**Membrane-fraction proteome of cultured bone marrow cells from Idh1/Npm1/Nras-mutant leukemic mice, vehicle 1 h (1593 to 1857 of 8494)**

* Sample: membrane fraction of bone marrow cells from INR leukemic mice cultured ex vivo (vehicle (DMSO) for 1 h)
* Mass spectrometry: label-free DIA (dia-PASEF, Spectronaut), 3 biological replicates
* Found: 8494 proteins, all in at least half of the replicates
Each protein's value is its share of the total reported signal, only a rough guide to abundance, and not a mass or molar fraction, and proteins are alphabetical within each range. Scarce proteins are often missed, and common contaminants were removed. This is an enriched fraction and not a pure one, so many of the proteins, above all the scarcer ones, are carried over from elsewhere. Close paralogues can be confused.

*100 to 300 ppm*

| Gene | Protein name | Known location |
| --- | --- | --- |
| Abcb1b | ATP-dependent translocase ABCB1 | cell membrane and apical cell membrane |
| Acbd3 | Golgi resident protein GCP60 | Golgi and mitochondrion |
| Adgrg1 | Adhesion G-protein coupled receptor G1 | cell membrane and secreted |
| Adh7 | All-trans-retinol dehydrogenase [NAD(+)] ADH7 | cytoplasm |
| Akap10 | A-kinase anchor protein 10, mitochondrial | mitochondrion and membrane |
| Anxa4 | Annexin A4 | zymogen granule membrane |
| Apex1 | DNA repair nuclease/redox regulator APEX1 | nucleus and nucleolus |
| App | Amyloid-beta precursor protein | cell membrane and membrane |
| Arglu1 | Arginine and glutamate-rich protein 1 | nucleus and chromosome |
| Atl2 | Atlastin-2 | endoplasmic reticulum |
| Atp13a2 | Polyamine-transporting ATPase 13A2 | lysosome and late endosome membrane |
| Atp6v0a1 | V-type proton ATPase 116 kDa subunit a 1 | cytoplasmic vesicle and clathrin-coated vesicle membrane |
| Atxn2l | Ataxin-2-like protein | membrane and cytoplasm |
| Aup1 | Lipid droplet-regulating VLDL assembly factor AUP1 | endoplasmic reticulum and lipid droplet |
| Blvrb | Flavin reductase (NADPH) | cytoplasm |
| Brd4 | Bromodomain-containing protein 4 | nucleus and chromosome |
| Cdk1 | Cyclin-dependent kinase 1 | nucleus and cytoplasm |
| Cers5 | Ceramide synthase 5 | endoplasmic reticulum |
| Chil4 | Chitinase-like protein 4 | secreted and cytoplasm |
| Chmp6 | Charged multivesicular body protein 6 | endomembrane system and endosome membrane |
| Clcc1 | Chloride channel CLIC-like protein 1 | endoplasmic reticulum |
| Cmc1 | COX assembly mitochondrial protein homolog | mitochondrion |
| Dcakd | Dephospho-CoA kinase domain-containing protein |  |
| Dhcr7 | 7-dehydrocholesterol reductase | endoplasmic reticulum |
| Dhfr | Dihydrofolate reductase | mitochondrion and cytoplasm |
| Dock11 | Dedicator of cytokinesis protein 11 |  |
| Dtymk | Thymidylate kinase |  |
| Dync1li1 | Cytoplasmic dynein 1 light intermediate chain 1 | cytoplasm and chromosome |
| Eif1a | Eukaryotic translation initiation factor 1A | cytoplasm |
| Eif3k | Eukaryotic translation initiation factor 3 subunit K | nucleus and cytoplasm |
| Eif3l | Eukaryotic translation initiation factor 3 subunit L | cytoplasm |
| Eif4g1 | Eukaryotic translation initiation factor 4 gamma 1 | cytoplasm and nucleus |
| Evi2a | Protein EVI2A | membrane |
| Fam107b | Protein FAM107B |  |
| Fut11 | GDP-fucose protein O-fucosyltransferase 4 | endoplasmic reticulum |
| Gaa | Lysosomal alpha-glucosidase | lysosome |
| Galnt1 | Polypeptide N-acetylgalactosaminyltransferase 1 | Golgi and secreted |
| Gcdh | Glutaryl-CoA dehydrogenase, mitochondrial | mitochondrion |
| Gla | Alpha-galactosidase A | lysosome |
| Hsd17b7 | 3-keto-steroid reductase/17-beta-hydroxysteroid dehydrogenase 7 | endoplasmic reticulum |
| Idi1 | Isopentenyl-diphosphate Delta-isomerase 1 | peroxisome |
| Igsf6 | Immunoglobulin superfamily member 6 | membrane |
| Impdh2 | Inosine-5'-monophosphate dehydrogenase 2 | cytoplasm and nucleus |
| Kmo | Kynurenine 3-monooxygenase | mitochondrion |
| Lgals9 | Galectin-9 | cytoplasm and nucleus |
| Lsm3 | U6 snRNA-associated Sm-like protein LSm3 | nucleus |
| Lyrm4 | LYR motif-containing protein 4 | mitochondrion and nucleus |
| Magoh | Protein mago nashi homolog | nucleus and cytoplasm |
| Man2b2 | Epididymis-specific alpha-mannosidase | secreted |
| Mccc1 | Methylcrotonoyl-CoA carboxylase subunit alpha, mitochondrial | mitochondrion |
| Mcemp1 | Mast cell-expressed membrane protein 1 | membrane |
| Mcl1 | Induced myeloid leukemia cell differentiation protein Mcl-1 homolog | membrane and cytoplasm |
| Mipep | Mitochondrial intermediate peptidase | mitochondrion |
| Mrpl38 | Large ribosomal subunit protein mL38 | mitochondrion |
| Mrps9 | Small ribosomal subunit protein uS9m | mitochondrion |
| Mthfd2 | Bifunctional methylenetetrahydrofolate dehydrogenase/cyclohydrolase, mitochondrial | mitochondrion |
| Mtx1 | Metaxin-1 | mitochondrion |
| Myof | Myoferlin | cell membrane and nucleus |
| Nans | N-acetylneuraminate-9-phosphate synthase | cytoplasm |
| Ndufaf7 | Protein arginine methyltransferase NDUFAF7, mitochondrial | mitochondrion |
| Nfs1 | Cysteine desulfurase | mitochondrion |
| Nfyc | Nuclear transcription factor Y subunit gamma | nucleus |
| Nhp2 | H/ACA ribonucleoprotein complex subunit 2 | nucleus and nucleolus |
| Nudt16 | U8 snoRNA-decapping enzyme | nucleus and nucleolus |
| Nup153 | Nuclear pore complex protein Nup153 | nucleus and nuclear pore complex |
| Nup88 | Nuclear pore complex protein Nup88 | nucleus and nuclear pore complex |
| Ola1 | Obg-like ATPase 1 | cytoplasm and nucleus |
| Ormdl3 | ORM1-like protein 3 | endoplasmic reticulum |
| Oxa1l | Mitochondrial inner membrane protein OXA1L | mitochondrion |
| Oxsm | 3-oxoacyl-[acyl-carrier-protein] synthase, mitochondrial | mitochondrion |
| P10404 | MLV-related proviral Env polyprotein | virion membrane and cell membrane |
| P2rx4 | P2X purinoceptor 4 | cell membrane and lysosome |
| Pdcd6ip | Programmed cell death 6-interacting protein | cytoplasm and cytosol |
| Pdia5 | Protein disulfide-isomerase A5 | endoplasmic reticulum |
| Pdk1 | [Pyruvate dehydrogenase (acetyl-transferring)] kinase isozyme 1, mitochondrial | mitochondrion |
| Pdp1 | [Pyruvate dehydrogenase [acetyl-transferring]]-phosphatase 1, mitochondrial | mitochondrion |
| Pex14 | Peroxisomal membrane protein PEX14 | peroxisome |
| Pgls | 6-phosphogluconolactonase | cytoplasm |
| Pon3 | Serum paraoxonase/lactonase 3 | secreted and extracellular space |
| Ppp1cb | Serine/threonine-protein phosphatase PP1-beta catalytic subunit | cytoplasm and nucleus |
| Psmc1 | 26S proteasome regulatory subunit 4 | cytoplasm and nucleus |
| Psmc3 | 26S proteasome regulatory subunit 6A | cytoplasm and nucleus |
| Psmc5 | 26S proteasome regulatory subunit 8 | cytoplasm and nucleus |
| Psmc6 | 26S proteasome regulatory subunit 10B | cytoplasm and nucleus |
| Psmd7 | 26S proteasome non-ATPase regulatory subunit 7 |  |
| Rars1 | Arginine--tRNA ligase, cytoplasmic | cytoplasm and cytosol |
| Rbm15 | RNA-binding protein 15 | nucleus and nucleoplasm |
| Rcc1 | Regulator of chromosome condensation | nucleus and chromosome |
| Rps27l | Small ribosomal subunit protein eS27-like |  |
| S100a11 | Protein S100-A11 | cytoplasm and nucleus |
| Sass6 | Spindle assembly abnormal protein 6 homolog | cytoplasm and cytoskeleton |
| Sec31a | Protein transport protein Sec31A | cytoplasm and cytoplasmic vesicle |
| Selenom | Selenoprotein M | cytoplasm and perinuclear region |
| Sema4d | Semaphorin-4D | cell membrane |
| Sf3a2 | Splicing factor 3A subunit 2 | nucleus |
| Sgpp1 | Sphingosine-1-phosphate phosphatase 1 | endoplasmic reticulum and cell membrane |
| Sh3glb1 | Endophilin-B1 | cytoplasm and Golgi |
| Sigmar1 | Sigma non-opioid intracellular receptor 1 | nucleus and cytoplasmic vesicle |
| Slc28a2 | Sodium/nucleoside cotransporter 2 | membrane and apicolateral cell membrane |
| Smap2 | Stromal membrane-associated protein 2 | cytoplasm |
| Smarcd2 | SWI/SNF-related matrix-associated actin-dependent regulator of chromatin subfamily D member 2 | nucleus |
| Smarce1 | SWI/SNF-related matrix-associated actin-dependent regulator of chromatin subfamily E member 1 | nucleus |
| Snx12 | Sorting nexin-12 | membrane |
| Son | Protein SON | nucleus |
| Sort1 | Sortilin | Golgi and endosome membrane |
| Sparc | SPARC | secreted and extracellular space |
| Srp54 | Signal recognition particle subunit SRP54 | nucleus and cytoplasm |
| Stx8 | Syntaxin-8 | membrane |
| Tax1bp1 | Tax1-binding protein 1 homolog | cytoplasm and mitochondrion |
| Tbck | TBC domain-containing protein kinase-like protein | cytoplasm and cytoskeleton |
| Tmem63a | Mechanosensitive cation channel TMEM63A | lysosome and early endosome membrane |
| Tnfaip8l2 | Tumor necrosis factor alpha-induced protein 8-like protein 2 | cytoplasm and nucleus |
| Txnl1 | Thioredoxin-like protein 1 | cytoplasm and nucleus |
| Uap1l1 | UDP-N-acetylhexosamine pyrophosphorylase-like protein 1 |  |
| Ubl5 | Ubiquitin-like protein 5 | cytoplasm and nucleus |
| Ubtf | Nucleolar transcription factor 1 | nucleus and nucleolus |
| Vtn | Vitronectin | secreted and extracellular space |
| Was | Actin nucleation-promoting factor WAS | cytoplasm and cytoskeleton |
| Wipf1 | WAS/WASL-interacting protein family member 1 | cytoplasmic vesicle and cytoplasm |
| Wls | Protein wntless homolog | Golgi and cytoplasmic vesicle membrane |
| Zc3hc1 | Zinc finger C3HC-type protein 1 | nucleus |

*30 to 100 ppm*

| Gene name | Name | Known location |
| --- | --- | --- |
| Abcc1 | Multidrug resistance-associated protein 1 | cell membrane and basolateral cell membrane |
| Abce1 | ATP-binding cassette sub-family E member 1 | cytoplasm and mitochondrion |
| Acly | ATP-citrate synthase | cytoplasm and cytosol |
| Acot8 | Acyl-coenzyme A thioesterase 8 | peroxisome |
| Acox1 | Peroxisomal acyl-coenzyme A oxidase 1 | peroxisome |
| Acp1 | Low molecular weight phosphotyrosine protein phosphatase | cytoplasm |
| Acsf3 | Malonate--CoA ligase ACSF3, mitochondrial | mitochondrion |
| Actl6a | Actin-like protein 6A | nucleus |
| Actr1a | Alpha-centractin | cytoplasm and cytoskeleton |
| Agpat1 | 1-acyl-sn-glycerol-3-phosphate acyltransferase alpha | endoplasmic reticulum |
| Agpat5 | 1-acyl-sn-glycerol-3-phosphate acyltransferase epsilon | endoplasmic reticulum and nucleus |
| Apool | MICOS complex subunit Mic27 | mitochondrion |
| Arhgap45 | Rho GTPase-activating protein 45 | cytoplasm and cell projection |
| Atp6v1d | V-type proton ATPase subunit D | membrane and cytoplasmic vesicle |
| Bcl2 | Apoptosis regulator Bcl-2 | mitochondrion and nucleus |
| Bcs1l | Mitochondrial chaperone BCS1 | mitochondrion |
| Bnip1 | Vesicle transport protein SEC20 | endoplasmic reticulum and mitochondrion |
| Casq1 | Calsequestrin-1 | endoplasmic reticulum and sarcoplasmic reticulum |
| Ccdc9 | Coiled-coil domain-containing protein 9 |  |
| Cd84 | SLAM family member 5 | cell membrane |
| Cdh17 | Cadherin-17 | cell membrane |
| Clta | Clathrin light chain A | cytoplasmic vesicle membrane and membrane |
| Cmtm6 | CKLF-like MARVEL transmembrane domain-containing protein 6 | cell membrane and early endosome membrane |
| Coasy | Bifunctional coenzyme A synthase | cytoplasm and mitochondrion |
| Commd9 | COMM domain-containing protein 9 | nucleus and cytoplasmic vesicle |
| Cyb5r1 | NADH-cytochrome b5 reductase 1 | membrane |
| Daglb | Diacylglycerol lipase-beta | cell membrane |
| Ddt | D-dopachrome decarboxylase | cytoplasm |
| Ddx1 | ATP-dependent RNA helicase DDX1 | nucleus and cytoplasm |
| Ddx19a | ATP-dependent RNA helicase DDX19A | cytoplasm and nucleus |
| Diaph1 | Protein diaphanous homolog 1 | cell membrane and cell projection |
| Dis3 | Exosome complex exonuclease RRP44 | cytoplasm and nucleus |
| Dmd | Dystrophin | cell membrane and sarcolemma |
| Dnaja3 | DnaJ homolog subfamily A member 3, mitochondrial | mitochondrion and cytoplasm |
| Dnajc7 | DnaJ homolog subfamily C member 7 | cytoplasm and nucleus |
| Dnajc9 | DnaJ homolog subfamily C member 9 | nucleus and cytoplasm |
| Dnmt1 | DNA (cytosine-5)-methyltransferase 1 | nucleus and cytoplasm |
| Dock10 | Dedicator of cytokinesis protein 10 | nucleus and cytoplasm |
| Dpy19l1 | Protein C-mannosyl-transferase DPY19L1 | endoplasmic reticulum |
| Dpy19l4 | Probable C-mannosyltransferase DPY19L4 | membrane |
| Edc4 | Enhancer of mRNA-decapping protein 4 | cytoplasm and p-body |
| Efr3a | Protein EFR3 homolog A | cell membrane and cytoplasm |
| Elp1 | Elongator complex protein 1 | cytoplasm and nucleus |
| Emc6 | ER membrane protein complex subunit 6 | endoplasmic reticulum |
| Epb41 | Protein 4.1 | nucleus and cytoplasm |
| Etf1 | Eukaryotic peptide chain release factor subunit 1 | cytoplasm |
| Fasn | Fatty acid synthase | cytoplasm and melanosome |
| Fkbp4 | Peptidyl-prolyl cis-trans isomerase FKBP4 | cytoplasm and cytosol |
| Flii | Protein flightless-1 homolog | nucleus and cytoplasm |
| Fxyd5 | FXYD domain-containing ion transport regulator 5 | cell membrane and basolateral cell membrane |
| Gfm2 | Ribosome-releasing factor 2, mitochondrial | mitochondrion |
| Gmps | GMP synthase [glutamine-hydrolyzing] | cytoplasm and cytosol |
| Gnl1 | Guanine nucleotide-binding protein-like 1 |  |
| Gpr84 | G-protein coupled receptor 84 | cell membrane |
| Hmgn5 | High mobility group nucleosome-binding domain-containing protein 5 | nucleus |
| Hnrnpul1 | Heterogeneous nuclear ribonucleoprotein U-like protein 1 | nucleus |
| Huwe1 | E3 ubiquitin-protein ligase HUWE1 | cytoplasm and nucleus |
| Ik | Protein Red | nucleus and nucleoplasm |
| Itpr2 | Inositol 1,4,5-trisphosphate-gated calcium channel ITPR2 | endoplasmic reticulum and cytoplasmic vesicle |
| Itprip | Inositol 1,4,5-trisphosphate receptor-interacting protein | cell membrane and nucleus |
| Itsn2 | Intersectin-2 | cytoplasm |
| Jagn1 | Protein jagunal homolog 1 | endoplasmic reticulum |
| Kars1 | Lysine--tRNA ligase | cytoplasm and cytosol |
| Kdsr | 3-ketodihydrosphingosine reductase | endoplasmic reticulum |
| Larp1 | La-related protein 1 | cytoplasm and cytoplasmic granule |
| Ldah | Lipid droplet-associated hydrolase | lipid droplet and endoplasmic reticulum |
| Lmf2 | Lipase maturation factor 2 | endoplasmic reticulum |
| Lrrc40 | Leucine-rich repeat-containing protein 40 |  |
| Lsg1 | Large subunit GTPase 1 homolog | cytoplasm and endoplasmic reticulum |
| Lsm6 | U6 snRNA-associated Sm-like protein LSm6 | cytoplasm and nucleus |
| Map1lc3b | Microtubule-associated protein 1 light chain 3 beta | cytoplasmic vesicle and autophagosome membrane |
| Map2k1 | Dual specificity mitogen-activated protein kinase kinase 1 | cytoplasm and cytoskeleton |
| Mcm3ap | Germinal-center associated nuclear protein | cytoplasm and nucleus |
| Mrpl21 | Large ribosomal subunit protein bL21m | mitochondrion |
| Mrpl4 | Large ribosomal subunit protein uL4m | mitochondrion |
| Mrpl46 | Large ribosomal subunit protein mL46 | mitochondrion |
| Mrps15 | Small ribosomal subunit protein uS15m | mitochondrion |
| Mrps18b | Small ribosomal subunit protein mS40 | mitochondrion |
| Mtnd1 | NADH-ubiquinone oxidoreductase chain 1 | mitochondrion |
| Myef2 | Myelin expression factor 2 | nucleus |
| Ndufa1 | NADH dehydrogenase [ubiquinone] 1 alpha subcomplex subunit 1 | mitochondrion |
| Niban1 | Protein Niban 1 | cytoplasm and membrane |
| Nosip | Nitric oxide synthase-interacting protein | cytoplasm and nucleus |
| Nras | GTPase NRas | cell membrane and Golgi |
| Nudt7 | Peroxisomal coenzyme A diphosphatase NUDT7 | peroxisome |
| Nup58 | Nucleoporin p58/p45 | nucleus and nuclear pore complex |
| Ogt | UDP-N-acetylglucosamine--peptide N-acetylglucosaminyltransferase 110 kDa subunit | cytoplasm and nucleus |
| Pde12 | 2',5'-phosphodiesterase 12 | mitochondrion |
| Pdp2 | [Pyruvate dehydrogenase [acetyl-transferring]]-phosphatase 2, mitochondrial | mitochondrion |
| Phf23 | PHD finger protein 23 | nucleus and cytoplasm |
| Pigu | GPI-anchor transamidase component PIGU | endoplasmic reticulum |
| Plbd1 | Phospholipase B-like 1 | lysosome |
| Pnn | Pinin | nucleus and cell junction |
| Ppil1 | Peptidyl-prolyl cis-trans isomerase-like 1 | nucleus |
| Ppp1r3f | Protein phosphatase 1 regulatory subunit 3F | membrane |
| Prkacb | cAMP-dependent protein kinase catalytic subunit beta | cytoplasm and cell membrane |
| Prmt1 | Protein arginine N-methyltransferase 1 | nucleus and nucleoplasm |
| Prodh | Proline dehydrogenase 1, mitochondrial | mitochondrion |
| Psat1 | Phosphoserine aminotransferase |  |
| Psmb3 | Proteasome subunit beta type-3 | cytoplasm and nucleus |
| Psmd8 | 26S proteasome non-ATPase regulatory subunit 8 |  |
| Ptgr1 | Prostaglandin reductase 1 | cytoplasm |
| Ptpro | Receptor-type tyrosine-protein phosphatase O | membrane |
| Rasa3 | Ras GTPase-activating protein 3 |  |
| Rcn2 | Reticulocalbin-2 | endoplasmic reticulum |
| Rnaseh2a | Ribonuclease H2 subunit A | nucleus |
| Rnf40 | E3 ubiquitin-protein ligase BRE1B | nucleus |
| Rps23 | Small ribosomal subunit protein uS12 | cytoplasm and cytosol |
| Safb | Scaffold attachment factor B1 | nucleus |
| Sccpdh | Saccharopine dehydrogenase-like oxidoreductase |  |
| Sec13 | Protein SEC13 homolog | cytoplasmic vesicle and copii-coated vesicle membrane |
| Selenos | Selenoprotein S | endoplasmic reticulum and cytoplasm |
| Sephs1 | Selenide, water dikinase 1 | cell membrane and nucleus |
| Serinc3 | Serine incorporator 3 | cell membrane and Golgi |
| Sidt2 | SID1 transmembrane family member 2 | lysosome and cell membrane |
| Sil1 | Nucleotide exchange factor SIL1 | endoplasmic reticulum |
| Slc12a6 | Solute carrier family 12 member 6 | cell membrane and basolateral cell membrane |
| Slc15a4 | Solute carrier family 15 member 4 | lysosome and endosome membrane |
| Slc27a4 | Long-chain fatty acid transport protein 4 | endoplasmic reticulum |
| Slc29a1 | Equilibrative nucleoside transporter 1 | basolateral cell membrane and apical cell membrane |
| Smpdl3b | Acid sphingomyelinase-like phosphodiesterase 3b | secreted and cell membrane |
| Sms | Spermine synthase |  |
| Ssrp1 | FACT complex subunit SSRP1 | nucleus and chromosome |
| Stk3 | Serine/threonine-protein kinase 3 | cytoplasm and nucleus |
| Stk4 | Serine/threonine-protein kinase 4 | cytoplasm and nucleus |
| Sumf2 | Inactive C-alpha-formylglycine-generating enzyme 2 | endoplasmic reticulum |
| Supt16h | FACT complex subunit SPT16 | nucleus and chromosome |
| Tacc1 | Transforming acidic coiled-coil-containing protein 1 | cytoplasm and nucleus |
| Tex2 | Testis-expressed protein 2 | endoplasmic reticulum and nucleus |
| Thtpa | Thiamine-triphosphatase | cytoplasm |
| Timm10 | Mitochondrial import inner membrane translocase subunit Tim10 | mitochondrion |
| Timm9 | Mitochondrial import inner membrane translocase subunit Tim9 | mitochondrion |
| Tmem160 | Transmembrane protein 160 | mitochondrion |
| Tmem19 | Transmembrane protein 19 | membrane |
| Tst | Thiosulfate sulfurtransferase | mitochondrion |
| Uba2 | SUMO-activating enzyme subunit 2 | cytoplasm and nucleus |
| Ubac2 | Ubiquitin-associated domain-containing protein 2 | endoplasmic reticulum |
| Unc13d | Protein unc-13 homolog D | cytoplasm and membrane |
| Vps52 | Vacuolar protein sorting-associated protein 52 homolog | Golgi and endosome membrane |
| Vsir | V-type immunoglobulin domain-containing suppressor of T-cell activation | cell membrane |
| Wdr46 | WD repeat-containing protein 46 | nucleus and nucleolus |
| Yipf3 | Protein YIPF3 | cell membrane and Golgi |
| Yipf4 | Protein YIPF4 | Golgi |
| Zcchc8 | Zinc finger CCHC domain-containing protein 8 | nucleus and nucleoplasm |